== Protein content of normal human cerebellum from autopsy (rows 1–195 of 3904) ==

Cerebellum was obtained at autopsy from individuals without brain pathology, pooled, and analysed by label-free LC-MS/MS, with proteins ranked by peak area. The cerebellar cortex contains a very dense layer of small granule neurons, together with Purkinje cells and white matter.

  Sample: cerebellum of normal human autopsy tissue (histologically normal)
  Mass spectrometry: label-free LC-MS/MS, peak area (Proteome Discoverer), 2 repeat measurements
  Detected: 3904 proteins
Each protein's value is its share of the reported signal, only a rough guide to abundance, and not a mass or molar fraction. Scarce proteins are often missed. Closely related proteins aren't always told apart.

1. H2AC6 (Histone H2A type 1-C) [Q93077]; 2.3%
2. H2AC20 (Histone H2A type 2-C) [Q16777]; 2.3%
3. TUBA1C (Tubulin alpha-1C chain) [Q9BQE3]; 1.7%
4. ACTB (Actin, cytoplasmic 1) [P60709]; 1.6%
5. GAPDH (Glyceraldehyde-3-phosphate dehydrogenase) [P04406]; 1.6%
6. HBB (Hemoglobin subunit beta) [P68871]; 1.5%
7. H2AX (Histone H2AX) [P16104]; 1.4%
8. H2AZ1 (Histone H2A.Z) [P0C0S5]; 1.4%
9. TUBA4A (Tubulin alpha-4A chain) [P68366]; 1.4%
10. H2BC1 (Histone H2B type 1-A) [Q96A08]; 1.4%
11. TUBA8 (Tubulin alpha-8 chain) [Q9NY65]; 1.4%
12. H4C1 (Histone H4) [P62805]; 1.2%
13. H2BC26 (Histone H2B type 3-B) [Q8N257]; 1.2%
14. H2BC12 (Histone H2B type 1-K) [O60814]; 1.2%
15. H2AC21 (Histone H2A type 2-B) [Q8IUE6]; 1.1%
16. ACTA2 (Actin, aortic smooth muscle) [P62736]; 1.1%
17. CKB (Creatine kinase B-type) [P12277]; 1.1%
18. HBD (Hemoglobin subunit delta) [P02042]; 1.1%
19. MBP (Myelin basic protein) [P02686]; 1%
20. TUBB4A (Tubulin beta-4A chain) [P04350]; 1%
21. DPYSL2 (Dihydropyrimidinase-related protein 2) [Q16555]; 0.96%
22. TUBB (Tubulin beta chain) [P07437]; 0.94%
23. TUBB2A (Tubulin beta-2A chain) [Q13885]; 0.94%
24. TUBB2B (Tubulin beta-2B chain) [Q9BVA1]; 0.94%
25. TUBB4B (Tubulin beta-4B chain) [P68371]; 0.94%
26. GFAP (Glial fibrillary acidic protein) [P14136]; 0.89%
27. HBA1 (Hemoglobin subunit alpha) [P69905]; 0.74%
28. ACTBL2 (Beta-actin-like protein 2) [Q562R1]; 0.67%
29. H1-4 (Histone H1.4) [P10412]; 0.62%
30. H1-3 (Histone H1.3) [P16402]; 0.62%
31. PLP1 (Myelin proteolipid protein) [P60201]; 0.54%
32. ALDOC (Fructose-bisphosphate aldolase C) [P09972]; 0.53%
33. PKM (Pyruvate kinase PKM) [P14618]; 0.53%
34. ENO1 (Alpha-enolase) [P06733]; 0.52%
35. TUBB3 (Tubulin beta-3 chain) [Q13509]; 0.46%
36. ATP5F1B (ATP synthase F(1) complex subunit beta, mitochondrial) [P06576]; 0.43%
37. TPI1 (Triosephosphate isomerase) [P60174]; 0.42%
38. ATP5F1A (ATP synthase F(1) complex subunit alpha, mitochondrial) [P25705]; 0.4%
39. TUBB6 (Tubulin beta-6 chain) [Q9BUF5]; 0.4%
40. GNAO1 (Guanine nucleotide-binding protein G(o) subunit alpha) [P09471]; 0.39%
41. ENO2 (Gamma-enolase) [P09104]; 0.38%
42. ATP1A3 (Sodium/potassium-transporting ATPase subunit alpha-3) [P13637]; 0.37%
43. PPIA (Peptidyl-prolyl cis-trans isomerase A) [P62937]; 0.36%
44. ALB (Albumin) [P02768]; 0.36%
45. PEBP1 (Phosphatidylethanolamine-binding protein 1) [P30086]; 0.36%
46. ATP1A1 (Sodium/potassium-transporting ATPase subunit alpha-1) [P05023]; 0.35%
47. MDH1 (Malate dehydrogenase, cytoplasmic) [P40925]; 0.34%
48. PGK1 (Phosphoglycerate kinase 1) [P00558]; 0.33%
49. H3-3A (Histone H3.3) [P84243]; 0.3%
50. H3C15 (Histone H3.2) [Q71DI3]; 0.3%
51. HSP90AA1 (Heat shock protein HSP 90-alpha) [P07900]; 0.3%
52. YWHAE (14-3-3 protein epsilon) [P62258]; 0.29%
53. HSPA8 (Heat shock cognate 71 kDa protein) [P11142]; 0.28%
54. KRT85 (Keratin, type II cuticular Hb5) [P78386]; 0.28%
55. HSPA1B (Heat shock 70 kDa protein 1B) [P0DMV9]; 0.28%
56. LDHC (L-lactate dehydrogenase C chain) [P07864]; 0.28%
57. CALM2 (Calmodulin-2) [P0DP24]; 0.27%
58. SPTAN1 (Spectrin alpha chain, non-erythrocytic 1) [Q13813]; 0.27%
59. HSPA2 (Heat shock-related 70 kDa protein 2) [P54652]; 0.27%
60. MDH2 (Malate dehydrogenase, mitochondrial) [P40926]; 0.27%
61. YWHAZ (14-3-3 protein zeta/delta) [P63104]; 0.27%
62. STXBP1 (Syntaxin-binding protein 1) [P61764]; 0.26%
63. HSPA6 (Heat shock 70 kDa protein 6) [P17066]; 0.26%
64. HSP90AB1 (Heat shock protein HSP 90-beta) [P08238]; 0.26%
65. SLC1A3 (Excitatory amino acid transporter 1) [P43003]; 0.26%
66. GPM6A (Neuronal membrane glycoprotein M6-a) [P51674]; 0.24%
67. PGAM1 (Phosphoglycerate mutase 1) [P18669]; 0.24%
68. H1-6 (Histone H1t) [P22492]; 0.24%
69. H1-1 (Histone H1.1) [Q02539]; 0.24%
70. SOD1 (Superoxide dismutase [Cu-Zn]) [P00441]; 0.24%
71. ENO3 (Beta-enolase) [P13929]; 0.24%
72. PRDX2 (Peroxiredoxin-2) [P32119]; 0.24%
73. PRDX1 (Peroxiredoxin-1) [Q06830]; 0.23%
74. ALDOA (Fructose-bisphosphate aldolase A) [P04075]; 0.23%
75. ATP1A2 (Sodium/potassium-transporting ATPase subunit alpha-2) [P50993]; 0.22%
76. KRT79 (Keratin, type II cytoskeletal 79) [Q5XKE5]; 0.21%
77. GOT2 (Aspartate aminotransferase, mitochondrial) [P00505]; 0.2%
78. HSPA1L (Heat shock 70 kDa protein 1-like) [P34931]; 0.2%
79. UCHL1 (Ubiquitin carboxyl-terminal hydrolase isozyme L1) [P09936]; 0.19%
80. GSTP1 (Glutathione S-transferase P) [P09211]; 0.19%
81. ATP1B1 (Sodium/potassium-transporting ATPase subunit beta-1) [P05026]; 0.19%
82. LDHB (L-lactate dehydrogenase B chain) [P07195]; 0.19%
83. POTEJ (POTE ankyrin domain family member J) [P0CG39]; 0.19%
84. RAB43 (Ras-related protein Rab-43) [Q86YS6]; 0.18%
85. SLC25A4 (ADP/ATP translocase 1) [P12235]; 0.18%
86. SLC25A5 (ADP/ATP translocase 2) [P05141]; 0.18%
87. SLC25A6 (ADP/ATP translocase 3) [P12236]; 0.18%
88. GNAT2 (Guanine nucleotide-binding protein G(t) subunit alpha-2) [P19087]; 0.18%
89. GNA12 (Guanine nucleotide-binding protein subunit alpha-12) [Q03113]; 0.18%
90. GPI (Glucose-6-phosphate isomerase) [P06744]; 0.18%
91. PKLR (Pyruvate kinase PKLR) [P30613]; 0.17%, found in 1 of 2
92. VIM (Vimentin) [P08670]; 0.17%
93. VDAC2 (Non-selective voltage-gated ion channel VDAC2) [P45880]; 0.17%
94. SLC25A31 (ADP/ATP translocase 4) [Q9H0C2]; 0.17%
95. ATP12A (Potassium-transporting ATPase alpha chain 2) [P54707]; 0.17%
96. STX1B (Syntaxin-1B) [P61266]; 0.16%
97. NEFM (Neurofilament medium polypeptide) [P07197]; 0.16%
98. GNB1 (Guanine nucleotide-binding protein G(I)/G(S)/G(T) subunit beta-1) [P62873]; 0.16%
99. GNB2 (Guanine nucleotide-binding protein G(I)/G(S)/G(T) subunit beta-2) [P62879]; 0.16%
100. CLTC (Clathrin heavy chain 1) [Q00610]; 0.16%
101. LDHA (L-lactate dehydrogenase A chain) [P00338]; 0.15%
102. H2BC19P (Putative histone H2B type 2-D) [Q6DRA6]; 0.15%
103. CFL1 (Cofilin-1) [P23528]; 0.15%
104. KRT8 (Keratin, type II cytoskeletal 8) [P05787]; 0.15%
105. KRT7 (Keratin, type II cytoskeletal 7) [P08729]; 0.15%
106. NEFL (Neurofilament light polypeptide) [P07196]; 0.15%
107. GNB4 (Guanine nucleotide-binding protein subunit beta-4) [Q9HAV0]; 0.14%
108. ACO2 (Aconitate hydratase, mitochondrial) [Q99798]; 0.14%
109. COX6A1 (Cytochrome c oxidase subunit 6A1, mitochondrial) [P12074]; 0.14%
110. PRDX5 (Peroxiredoxin-5, mitochondrial) [P30044]; 0.14%
111. RAB30 (Ras-related protein Rab-30) [Q15771]; 0.14%
112. YWHAG (14-3-3 protein gamma) [P61981]; 0.13%
113. VCAN (Versican core protein) [P13611]; 0.13%
114. VDAC1 (Non-selective voltage-gated ion channel VDAC1) [P21796]; 0.13%
115. PSAP (Prosaposin) [P07602]; 0.13%
116. CD81 (CD81 antigen) [P60033]; 0.13%
117. GDI1 (Rab GDP dissociation inhibitor alpha) [P31150]; 0.13%
118. NCAM1 (Neural cell adhesion molecule 1) [P13591]; 0.13%
119. HSPA5 (Endoplasmic reticulum chaperone BiP) [P11021]; 0.13%
120. DES (Desmin) [P17661]; 0.12%
121. INA (Alpha-internexin) [Q16352]; 0.12%
122. GNAI1 (Guanine nucleotide-binding protein G(i) subunit alpha-1) [P63096]; 0.12%
123. NEFH (Neurofilament heavy polypeptide) [P12036]; 0.12%
124. CAMK2B (Calcium/calmodulin-dependent protein kinase type II subunit beta) [Q13554]; 0.12%
125. EEF1A2 (Elongation factor 1-alpha 2) [Q05639]; 0.12%
126. ALDH1A1 (Aldehyde dehydrogenase 1A1) [P00352]; 0.12%
127. GNAI2 (Guanine nucleotide-binding protein G(i) subunit alpha-2) [P04899]; 0.12%
128. EEF1A1 (Elongation factor 1-alpha 1) [P68104]; 0.12%
129. RAB3B (Ras-related protein Rab-3B) [P20337]; 0.12%
130. GNAI3 (Guanine nucleotide-binding protein G(i) subunit alpha-3) [P08754]; 0.11%
131. RAB3A (Ras-related protein Rab-3A) [P20336]; 0.11%
132. RAB3D (Ras-related protein Rab-3D) [O95716]; 0.11%
133. SYN1 (Synapsin-1) [P17600]; 0.11%
134. HNRNPK (Heterogeneous nuclear ribonucleoprotein K) [P61978]; 0.11%
135. CKMT2 (Creatine kinase S-type, mitochondrial) [P17540]; 0.11%
136. NDRG2 (Protein NDRG2) [Q9UN36]; 0.11%
137. MACROH2A1 (Core histone macro-H2A.1) [O75367]; 0.11%
138. RAB15 (Ras-related protein Rab-15) [P59190]; 0.11%
139. MIF (Macrophage migration inhibitory factor) [P14174]; 0.11%
140. PGK2 (Phosphoglycerate kinase 2) [P07205]; 0.1%
141. CKMT1A (Creatine kinase U-type, mitochondrial) [P12532]; 0.1%
142. TUBB8 (Tubulin beta-8 chain) [Q3ZCM7]; 0.1%
143. RAB1B (Ras-related protein Rab-1B) [Q9H0U4]; 0.1%
144. RAB1A (Ras-related protein Rab-1A) [P62820]; 0.1%
145. PYGB (Glycogen phosphorylase, brain form) [P11216]; 0.1%
146. HNRNPA2B1 (Heterogeneous nuclear ribonucleoproteins A2/B1) [P22626]; 0.1%
147. KRT6B (Keratin, type II cytoskeletal 6B) [P04259]; 0.1%
148. CRMP1 (Dihydropyrimidinase-related protein 1) [Q14194]; 0.1%
149. GLUD1 (Glutamate dehydrogenase 1, mitochondrial) [P00367]; 0.1%
150. HK1 (Hexokinase-1) [P19367]; 0.099%
151. ATP5PO (ATP synthase peripheral stalk subunit OSCP, mitochondrial) [P48047]; 0.099%
152. KRT5 (Keratin, type II cytoskeletal 5) [P13647]; 0.099%
153. KRT6A (Keratin, type II cytoskeletal 6A) [P02538]; 0.099%
154. PGAM2 (Phosphoglycerate mutase 2) [P15259]; 0.097%
155. CBR1 (Carbonyl reductase [NADPH] 1) [P16152]; 0.096%
156. RAB3C (Ras-related protein Rab-3C) [Q96E17]; 0.096%
157. CNP (2',3'-cyclic-nucleotide 3'-phosphodiesterase) [P09543]; 0.095%
158. GOT1 (Aspartate aminotransferase, cytoplasmic) [P17174]; 0.095%
159. UQCRC1 (Cytochrome b-c1 complex subunit 1, mitochondrial) [P31930]; 0.095%
160. DNM1 (Dynamin-1) [Q05193]; 0.093%
161. RAB12 (Ras-related protein Rab-12) [Q6IQ22]; 0.093%
162. HNRNPU (Heterogeneous nuclear ribonucleoprotein U) [Q00839]; 0.092%
163. S100B (Protein S100-B) [P04271]; 0.092%
164. UQCRC2 (Cytochrome b-c1 complex subunit 2, mitochondrial) [P22695]; 0.092%
165. SLC25A3 (Solute carrier family 25 member 3) [Q00325]; 0.091%
166. SPTBN1 (Spectrin beta chain, non-erythrocytic 1) [Q01082]; 0.088%
167. HSPD1 (60 kDa heat shock protein, mitochondrial) [P10809]; 0.087%
168. DPYSL3 (Dihydropyrimidinase-related protein 3) [Q14195]; 0.087%
169. PYGM (Glycogen phosphorylase, muscle form) [P11217]; 0.087%
170. HMGB1 (High mobility group protein B1) [P09429]; 0.087%
171. COX7A2 (Cytochrome c oxidase subunit 7A2, mitochondrial) [P14406]; 0.086%, found in 1 of 2
172. RAB33B (Ras-related protein Rab-33B) [Q9H082]; 0.084%
173. YWHAQ (14-3-3 protein theta) [P27348]; 0.084%
174. CAMK2G (Calcium/calmodulin-dependent protein kinase type II subunit gamma) [Q13555]; 0.083%
175. CAMK2D (Calcium/calmodulin-dependent protein kinase type II subunit delta) [Q13557]; 0.083%
176. DPYS (Dihydropyrimidinase) [Q14117]; 0.082%
177. GDI2 (Rab GDP dissociation inhibitor beta) [P50395]; 0.082%
178. PYGL (Glycogen phosphorylase, liver form) [P06737]; 0.081%
179. SEPTIN7 (Septin-7) [Q16181]; 0.081%
180. TNR (Tenascin-R) [Q92752]; 0.081%
181. TRAP1 (Heat shock protein 75 kDa, mitochondrial) [Q12931]; 0.08%
182. PARK7 (Parkinson disease protein 7) [Q99497]; 0.08%
183. GLUD2 (Glutamate dehydrogenase 2, mitochondrial) [P49448]; 0.08%
184. RAB8B (Ras-related protein Rab-8B) [Q92930]; 0.079%
185. RAB8A (Ras-related protein Rab-8A) [P61006]; 0.079%
186. COX6B1 (Cytochrome c oxidase subunit 6B1) [P14854]; 0.079%
187. GNAS (Guanine nucleotide-binding protein G(s) subunit alpha isoforms XLas) [Q5JWF2]; 0.079%
188. ATP6V1A (V-type proton ATPase catalytic subunit A) [P38606]; 0.078%
189. RAB10 (Ras-related protein Rab-10) [P61026]; 0.078%
190. CFL2 (Cofilin-2) [Q9Y281]; 0.078%
191. MT-CO2 (Cytochrome c oxidase subunit 2) [P00403]; 0.077%
192. MAP1B (Microtubule-associated protein 1B) [P46821]; 0.077%
193. RAB14 (Ras-related protein Rab-14) [P61106]; 0.076%
194. HNRNPH1 (Heterogeneous nuclear ribonucleoprotein H) [P31943]; 0.076%
195. QDPR (Dihydropteridine reductase) [P09417]; 0.076%

Core histones of the H2A, H2B and H4 families and linker histones H1.3 and H1.4 are among the most abundant proteins. This fits the exceptional density of nuclei in the granular layer. Aldolase C, a classic cerebellar marker, is also prominent, alongside myelin proteins and blood-derived hemoglobin and albumin.